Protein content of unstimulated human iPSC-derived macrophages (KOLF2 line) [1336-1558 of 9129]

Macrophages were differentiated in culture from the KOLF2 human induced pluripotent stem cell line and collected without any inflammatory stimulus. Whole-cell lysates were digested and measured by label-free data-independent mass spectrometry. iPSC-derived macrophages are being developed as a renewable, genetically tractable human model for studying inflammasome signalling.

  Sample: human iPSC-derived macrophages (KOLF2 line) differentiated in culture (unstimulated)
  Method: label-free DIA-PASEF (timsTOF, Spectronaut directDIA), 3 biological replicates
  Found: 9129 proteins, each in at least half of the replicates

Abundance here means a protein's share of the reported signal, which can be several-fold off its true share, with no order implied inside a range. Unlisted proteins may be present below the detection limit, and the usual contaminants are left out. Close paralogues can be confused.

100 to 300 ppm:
  AAAS, Aladin
  ABR, Active breakpoint cluster region-related protein
  ACTL6A, Actin-like protein 6A
  ACTL6B, Actin-like protein 6B
  ACTR1B, Beta-centractin
  ACY1, Aminoacylase-1
  ADA, Adenosine deaminase
  ADAP2, Arf-GAP with dual PH domain-containing protein 2
  ADPGK, ADP-dependent glucokinase
  AHCYL1, S-adenosylhomocysteine hydrolase-like protein 1
  ALDH18A1, Delta-1-pyrroline-5-carboxylate synthase
  ALDH2, Aldehyde dehydrogenase, mitochondrial
  ALOX5, Polyunsaturated fatty acid 5-lipoxygenase
  ALYREF, THO complex subunit 4
  AP3M1, AP-3 complex subunit mu-1
  APEX1, DNA repair nuclease/redox regulator APEX1
  APPL2, DCC-interacting protein 13-beta
  ARHGEF7, Rho guanine nucleotide exchange factor 7
  ARPC4, Actin-related protein 2/3 complex subunit 4
  ATP1B3, Sodium/potassium-transporting ATPase subunit beta-3
  BAG5, BAG family molecular chaperone regulator 5
  BAIAP2, BAR/IMD domain-containing adapter protein 2
  BPHL, Serine hydrolase BPHL
  CD36, Platelet glycoprotein 4
  CD40, Tumor necrosis factor receptor superfamily member 5
  CD47, Leukocyte surface antigen CD47
  CD63, CD63 antigen
  CD68, Macrosialin
  CHCHD3, MICOS complex subunit MIC19
  CHD4, Chromodomain-helicase-DNA-binding protein 4
  CHID1, Chitinase domain-containing protein 1
  CHMP5, Charged multivesicular body protein 5
  CHORDC1, Cysteine and histidine-rich domain-containing protein 1
  CKAP5, Cytoskeleton-associated protein 5
  CKB, Creatine kinase B-type
  CMTM6, CKLF-like MARVEL transmembrane domain-containing protein 6
  CNPY3, Protein canopy homolog 3
  COG5, Conserved oligomeric Golgi complex subunit 5
  COLGALT2, Procollagen galactosyltransferase 2
  COMMD2, COMM domain-containing protein 2
  COPS2, COP9 signalosome complex subunit 2
  CPNE1, Copine-1
  CRAT, Carnitine O-acetyltransferase
  CSDE1, Cold shock domain-containing protein E1
  CTNNBL1, Beta-catenin-like protein 1
  DBN1, Drebrin
  DCK, Deoxycytidine kinase
  DDX3Y, ATP-dependent RNA helicase DDX3Y
  DDX46, Probable ATP-dependent RNA helicase DDX46
  DENND10P1, Putative DENN domain-containing protein 10 B
  DHCR7, 7-dehydrocholesterol reductase
  DMAC1, Distal membrane-arm assembly complex protein 1
  DMD, Dystrophin
  DNAJA2, DnaJ homolog subfamily A member 2
  DNAJB11, DnaJ homolog subfamily B member 11
  DNM1, Dynamin-1
  DNPEP, Aspartyl aminopeptidase
  DOCK10, Dedicator of cytokinesis protein 10
  DOK2, Docking protein 2
  DOP1B, Protein DOP1B
  DPM1, Dolichol-phosphate mannosyltransferase subunit 1
  DYNLL1, Dynein light chain 1, cytoplasmic
  EIF2B3, Translation initiation factor eIF2B subunit gamma
  EIF3K, Eukaryotic translation initiation factor 3 subunit K
  EIF4A3, Eukaryotic initiation factor 4A-III
  ELOB, Elongin-B
  EPS15L1, Epidermal growth factor receptor substrate 15-like 1
  ERMP1, Endoplasmic reticulum metallopeptidase 1
  FMR1, Fragile X messenger ribonucleoprotein 1
  FUBP1, Far upstream element-binding protein 1
  G3BP1, Ras GTPase-activating protein-binding protein 1
  GCN1, Stalled ribosome sensor GCN1
  GIMAP1, GTPase IMAP family member 1
  GIT1, ARF GTPase-activating protein GIT1
  GLUL, Glutamine synthetase
  GMPPB, Mannose-1-phosphate guanylyltransferase catalytic subunit beta
  GNG5, Guanine nucleotide-binding protein G(I)/G(S)/G(O) subunit gamma-5
  GOLGA2, Golgin subfamily A member 2
  GOLPH3, Golgi phosphoprotein 3
  GSPT1, Eukaryotic peptide chain release factor GTP-binding subunit ERF3A
  H1-2, Histone H1.2
  H1-3, Histone H1.3
  H2AC21, Histone H2A type 2-B
  HIGD2A, HIG1 domain family member 2A, mitochondrial
  HLA-A, HLA class I histocompatibility antigen, A alpha chain
  HLA-B, HLA class I histocompatibility antigen, B alpha chain
  HLA-DMB, HLA class II histocompatibility antigen, DM beta chain
  HM13, Signal peptide peptidase
  IDE, Insulin-degrading enzyme
  IKBIP, Inhibitor of nuclear factor kappa-B kinase-interacting protein
  ISCU, Iron-sulfur cluster assembly enzyme ISCU
  ITPR2, Inositol 1,4,5-trisphosphate-gated calcium channel ITPR2
  KARS1, Lysine--tRNA ligase
  KCNAB2, Voltage-gated potassium channel subunit beta-2
  KPNA4, Importin subunit alpha-3
  KRT19, Keratin, type I cytoskeletal 19
  LACC1, Purine nucleoside phosphorylase LACC1
  LACTB, Serine beta-lactamase-like protein LACTB, mitochondrial
  LGALS3BP, Galectin-3-binding protein
  LRCH4, Leucine-rich repeat and calponin homology domain-containing protein 4
  MAN2B2, Epididymis-specific alpha-mannosidase
  MAP7D1, MAP7 domain-containing protein 1
  MCCC2, Methylcrotonoyl-CoA carboxylase beta chain, mitochondrial
  MGST3, Glutathione S-transferase 3, mitochondrial
  MNDA, Myeloid cell nuclear differentiation antigen
  MRPL50, Large ribosomal subunit protein mL50
  MRPL55, Large ribosomal subunit protein mL55
  MRPS26, Small ribosomal subunit protein mS26
  MRPS31, Small ribosomal subunit protein mS31
  MT-CO1, Cytochrome c oxidase subunit 1
  MTOR, Serine/threonine-protein kinase mTOR
  MTREX, Exosome RNA helicase MTR4
  MYG1, MYG1 exonuclease
  MYO5A, Unconventional myosin-Va
  NCLN, BOS complex subunit NCLN
  NDUFA10, NADH dehydrogenase [ubiquinone] 1 alpha subcomplex subunit 10, mitochondrial
  NDUFA11, NADH dehydrogenase [ubiquinone] 1 alpha subcomplex subunit 11
  NDUFAB1, Acyl carrier protein, mitochondrial
  NECTIN2, Nectin-2
  NES, Nestin
  NFKB1, Nuclear factor NF-kappa-B p105 subunit
  NHP2, H/ACA ribonucleoprotein complex subunit 2
  NIPSNAP3A, Protein NipSnap homolog 3A
  NLRP13, NACHT, LRR and PYD domains-containing protein 13
  NRAS, GTPase NRas
  NUDC, Nuclear migration protein nudC
  NUP133, Nuclear pore complex protein Nup133
  NUP43, Nucleoporin Nup43
  NUP54, Nucleoporin p54
  NUP85, Nuclear pore complex protein Nup85
  NUP88, Nuclear pore complex protein Nup88
  OAS2, 2'-5'-oligoadenylate synthase 2
  OAS3, 2'-5'-oligoadenylate synthase 3
  OVCA2, Esterase OVCA2
  P4HA2, Prolyl 4-hydroxylase subunit alpha-2
  PAF1, RNA polymerase II-associated factor 1 homolog
  PARP14, Protein mono-ADP-ribosyltransferase PARP14
  PARVG, Gamma-parvin
  PDXDC1, Pyridoxal-dependent decarboxylase domain-containing protein 1
  PFDN6, Prefoldin subunit 6
  PIN1, Peptidyl-prolyl cis-trans isomerase NIMA-interacting 1
  PIP4P1, Type 1 phosphatidylinositol 4,5-bisphosphate 4-phosphatase
  PLEK, Pleckstrin
  PMPCA, Mitochondrial-processing peptidase subunit alpha
  POGLUT3, Protein O-glucosyltransferase 3
  POR, NADPH--cytochrome P450 reductase
  POTEF, POTE ankyrin domain family member F
  PPL, Periplakin
  PPP1R18, Phostensin
  PPP3CA, Protein phosphatase 3 catalytic subunit alpha
  PRKAR2A, cAMP-dependent protein kinase type II-alpha regulatory subunit
  PRKCD, Protein kinase C delta type
  PRPF4, U4/U6 small nuclear ribonucleoprotein Prp4
  PSMG1, Proteasome assembly chaperone 1
  RAB11B, Ras-related protein Rab-11B
  RAD50, DNA repair protein RAD50
  RALY, RNA-binding protein Raly
  RASAL3, RAS protein activator like-3
  RBCK1, RanBP-type and C3HC4-type zinc finger-containing protein 1
  RBM25, RNA-binding protein 25
  RBM4B, RNA-binding protein 4B
  RBMS1, RNA-binding motif, single-stranded-interacting protein 1
  RHEB, GTP-binding protein Rheb
  RIC8A, Chaperone Ric-8A
  RNPS1, RNA-binding protein with serine-rich domain 1
  RP2, Protein XRP2
  RPL32, Large ribosomal subunit protein eL32
  RPL35A, Large ribosomal subunit protein eL33
  RPS21, Small ribosomal subunit protein eS21
  RPS23, Small ribosomal subunit protein uS12
  RRAGC, Ras-related GTP-binding protein C
  RTTN, Rotatin
  RUFY1, RUN and FYVE domain-containing protein 1
  SAFB2, Scaffold attachment factor B2
  SAR1B, Small COPII coat GTPase SAR1B
  SCAMP2, Secretory carrier-associated membrane protein 2
  SEC24D, Protein transport protein Sec24D
  SELENOI, Ethanolaminephosphotransferase 1
  SF3A1, Splicing factor 3A subunit 1
  SF3A2, Splicing factor 3A subunit 2
  SGPL1, Sphingosine-1-phosphate lyase 1
  SLC17A5, Sialin
  SLC1A5, Neutral amino acid transporter B(0)
  SLC35F6, Solute carrier family 35 member F6
  SLC38A7, Sodium-coupled neutral amino acid transporter 7
  SLC49A4, Solute carrier family 49 member 4
  SMARCC1, SWI/SNF complex subunit SMARCC1
  SMIM20, Small integral membrane protein 20
  SORD, Sorbitol dehydrogenase
  SPNS1, Protein spinster homolog 1
  SRPRB, Signal recognition particle receptor subunit beta
  STING1, Stimulator of interferon genes protein
  STRN, Striatin
  SYK, Tyrosine-protein kinase SYK
  SYNPO, Synaptopodin
  TARS1, Threonine--tRNA ligase 1, cytoplasmic
  TBXAS1, Thromboxane-A synthase
  THRAP3, Thyroid hormone receptor-associated protein 3
  THY1, Thy-1 membrane glycoprotein
  TIMM23, Mitochondrial import inner membrane translocase subunit Tim23
  TM9SF3, Transmembrane 9 superfamily member 3
  TMEM43, Transmembrane protein 43
  TNC, Tenascin
  TPR, Nucleoprotein TPR
  TSFM, Elongation factor Ts, mitochondrial
  TXN, Thioredoxin
  TXNIP, Thioredoxin-interacting protein
  U2SURP, U2 snRNP-associated SURP motif-containing protein
  UCHL1, Ubiquitin carboxyl-terminal hydrolase isozyme L1
  UFL1, E3 UFM1-protein ligase 1
  UNC93B1, Protein unc-93 homolog B1
  UQCRH, Cytochrome b-c1 complex subunit 6, mitochondrial
  UROD, Uroporphyrinogen decarboxylase
  USP39, Ubiquitin carboxyl-terminal hydrolase 39
  USP7, Ubiquitin carboxyl-terminal hydrolase 7
  VAMP2, Vesicle-associated membrane protein 2
  VAPB, Vesicle-associated membrane protein-associated protein B/C
  VARS1, Valine--tRNA ligase
  VKORC1, Vitamin K epoxide reductase complex subunit 1
  VPS16, Vacuolar protein sorting-associated protein 16 homolog
  VPS26A, Vacuolar protein sorting-associated protein 26A
  VWA5A, von Willebrand factor A domain-containing protein 5A
  ZW10, Centromere/kinetochore protein zw10 homolog